Small molecules in spent minimal medium of Collinsella aerofaciens ATCC 25986 monoculture

Collinsella aerofaciens is a strictly anaerobic, Gram-positive member of the Coriobacteriaceae and a common inhabitant of the human gut. The type strain was grown alone under anaerobic conditions in a minimal medium. The spent culture medium was then profiled by reversed-phase LC-MS in positive mode against a reference library of metabolites relevant to gut microbes.

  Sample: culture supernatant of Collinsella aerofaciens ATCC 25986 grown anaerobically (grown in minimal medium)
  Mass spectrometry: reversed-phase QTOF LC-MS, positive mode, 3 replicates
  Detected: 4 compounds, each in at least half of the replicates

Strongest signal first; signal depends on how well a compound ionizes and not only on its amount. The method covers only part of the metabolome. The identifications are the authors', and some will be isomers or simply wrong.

  Ornithine
  Citrulline
  Cytosine
  N6,N6,N6-Trimethyllysine

Ornithine and citrulline rank highest, and both are intermediates of arginine breakdown through the arginine deiminase pathway, which many anaerobes use to make ATP. The sample is spent medium, so it holds leftover medium components as well as bacterial products, and a compound's presence alone does not show the strain made it.